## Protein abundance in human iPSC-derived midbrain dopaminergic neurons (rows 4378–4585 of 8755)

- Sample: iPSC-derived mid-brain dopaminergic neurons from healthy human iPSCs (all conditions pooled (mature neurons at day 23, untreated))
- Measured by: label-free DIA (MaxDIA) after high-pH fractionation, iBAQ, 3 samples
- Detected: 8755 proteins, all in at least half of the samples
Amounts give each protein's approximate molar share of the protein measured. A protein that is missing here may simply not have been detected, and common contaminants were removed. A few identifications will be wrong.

- LIX1L; 24 ppm
- WDFY2; 24 ppm
- PPFIBP1; 24 ppm
- BRINP3; 24 ppm
- AGO2; 24 ppm
- NPRL3; 24 ppm
- BBS7; 24 ppm
- METTL14; 24 ppm
- MED18; 24 ppm
- ISCU; 24 ppm
- WDR11; 24 ppm
- SBNO1; 24 ppm
- BAD; 24 ppm
- SAP130; 24 ppm
- HS1BP3; 24 ppm
- MTF2; 24 ppm
- RBM28; 24 ppm
- RBSN; 24 ppm
- POFUT1; 24 ppm
- CEMIP2; 24 ppm
- VPS37A; 24 ppm
- FOCAD; 24 ppm
- RBM7; 24 ppm
- IFT20; 24 ppm
- PLPP6; 24 ppm
- GLCE; 24 ppm
- MAGED1; 24 ppm
- FZR1; 24 ppm
- ELAC2; 24 ppm
- TMEM9; 24 ppm
- TACO1; 24 ppm
- ACVR2B; 24 ppm
- ASCC3; 24 ppm
- CARS2; 24 ppm
- CNOT10; 24 ppm
- MTRES1; 24 ppm
- ACP6; 24 ppm
- C2CD2L; 24 ppm
- HYAL1; 24 ppm
- CAPN5; 24 ppm
- POMK; 24 ppm
- HDGFL2; 24 ppm
- ABCD3; 24 ppm
- XKR7; 24 ppm
- RIMOC1; 24 ppm
- PRKCD; 24 ppm
- SLC35E1; 24 ppm
- ISY1; 24 ppm
- MRPL24; 24 ppm
- DHX57; 24 ppm
- RCOR1; 24 ppm
- AMER2; 24 ppm
- ARMC9; 24 ppm
- SPTLC2; 24 ppm
- MFGE8; 24 ppm
- TMEM120A; 24 ppm
- VPS35L; 24 ppm
- LPGAT1; 24 ppm
- POP7; 24 ppm
- RAP1GAP; 24 ppm
- ANXA11; 24 ppm
- BAG5; 24 ppm
- VARS2; 24 ppm
- STX18; 24 ppm
- POMGNT2; 24 ppm
- SMAD4; 24 ppm
- COG5; 24 ppm
- VSX2; 24 ppm
- WDR12; 24 ppm
- UAP1; 24 ppm
- H7C417 CRAL-TRIO domain-containing protein; 24 ppm
- SLC8A2; 24 ppm
- PDE10A; 24 ppm
- TDP2; 24 ppm
- WDCP; 24 ppm
- KAT14; 24 ppm
- NFKB1; 24 ppm
- RBFOX3; 24 ppm
- PIKFYVE; 24 ppm
- PUM3; 24 ppm
- GRWD1; 24 ppm
- WDR75; 24 ppm
- ASCC2; 24 ppm
- ARMCX2; 24 ppm
- MALT1; 24 ppm
- NOPCHAP1; 23 ppm
- RADIL; 23 ppm
- FBXO42; 23 ppm
- RAB11FIP1; 23 ppm
- PHYHIP; 23 ppm
- MCM4; 23 ppm
- CCDC47; 23 ppm
- LRRN1; 23 ppm
- KLHL22; 23 ppm
- ARMC8; 23 ppm
- PRPF39; 23 ppm
- PBLD; 23 ppm
- RASA4/RASA4B; 23 ppm
- ALG5; 23 ppm
- PIK3R1; 23 ppm
- SUN2; 23 ppm
- ALG2; 23 ppm
- HSD11B1L; 23 ppm
- EMSY; 23 ppm
- VCAM1; 23 ppm
- RPP14; 23 ppm
- NHERF2; 23 ppm
- KDM5B; 23 ppm
- CALCOCO1; 23 ppm
- RAP2A; 23 ppm
- ZNF292; 23 ppm
- SORBS1; 23 ppm
- PLXNA4; 23 ppm
- MT-CYB; 23 ppm
- TBC1D10B; 23 ppm
- CACNA2D1; 23 ppm
- ANKS1A; 23 ppm
- SORCS1; 23 ppm
- RBBP7; 23 ppm
- ZSCAN18; 23 ppm
- THOC2; 23 ppm
- TENM4; 23 ppm
- TUT4; 23 ppm
- GID4; 23 ppm
- CPXM1; 23 ppm
- HPS6; 23 ppm
- TRPT1; 23 ppm
- MIER2/MIER3; 23 ppm, seen in 2 of 3
- ACAD11; 23 ppm
- KIF1B; 23 ppm
- COG3; 23 ppm
- MTHFSD; 23 ppm
- SCYL3; 23 ppm
- PPP4R1; 23 ppm
- MAGI3; 23 ppm
- LGI2; 23 ppm
- USP48; 23 ppm
- GALNS; 23 ppm
- VPS37D; 23 ppm
- SVIL; 23 ppm
- MRPL2; 23 ppm
- PLEKHO1; 23 ppm
- GAS6; 23 ppm
- VPS9D1; 23 ppm
- PLCL2; 23 ppm
- BAZ2B; 23 ppm
- GGT7; 23 ppm
- SLC8A3; 23 ppm
- DOCK3; 23 ppm
- NACC1; 23 ppm
- UBE4A; 23 ppm
- DMXL1; 23 ppm
- GOLM1; 23 ppm
- PEX1; 23 ppm
- GPATCH11; 23 ppm
- ANKLE2; 23 ppm
- KBTBD2; 23 ppm
- ANAPC1; 23 ppm
- CAMKMT; 23 ppm
- PAXIP1; 23 ppm
- PPFIA2; 23 ppm
- TSC2; 23 ppm
- AUP1; 23 ppm
- PFKFB2; 23 ppm
- PARVA; 23 ppm
- MPP3; 23 ppm
- DHPS; 23 ppm
- USF1; 23 ppm, seen in 2 of 3
- ZNF511; 23 ppm
- MT-ND1; 23 ppm
- ATRX; 23 ppm
- AKT2; 23 ppm
- CFAP91; 23 ppm
- NIPBL; 23 ppm
- GSTT2B/GSTT2; 23 ppm
- TBC1D14; 23 ppm
- KEAP1; 23 ppm
- C19orf25; 23 ppm
- OLFM2; 23 ppm
- STIM1; 23 ppm
- SYNM; 23 ppm
- ABTB2; 23 ppm
- SPRED2; 23 ppm
- FBXL20; 23 ppm
- FAR1; 23 ppm
- AQR; 23 ppm
- DDX56; 23 ppm
- ROBO2; 23 ppm
- ZW10; 23 ppm
- DPF2; 23 ppm
- ZFTA; 22 ppm
- HERC2; 22 ppm
- LACTB; 22 ppm
- RNPC3; 22 ppm
- STRN; 22 ppm
- ABCG4; 22 ppm
- SLC43A2; 22 ppm
- UCKL1; 22 ppm
- UBR1; 22 ppm
- ANGEL2; 22 ppm
- FPGT; 22 ppm
- SIRT3; 22 ppm
- PYGO2; 22 ppm
- BPNT2; 22 ppm
- ZNF532; 22 ppm
- TSR1; 22 ppm
- SCN3B; 22 ppm
- DGCR8; 22 ppm